## RGN (Regucalcin) in Oryctolagus cuniculus

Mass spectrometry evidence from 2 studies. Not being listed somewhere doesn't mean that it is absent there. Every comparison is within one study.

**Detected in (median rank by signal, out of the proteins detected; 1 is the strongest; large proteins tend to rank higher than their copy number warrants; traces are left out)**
liver: #170 of 1100 (1 study)
liver (Oryctolagus cuniculus with Rabbit haemorrhagic disease virus): #250 of 1200 (1 study)
heart left ventricle: #1500 of 4300 (1 study)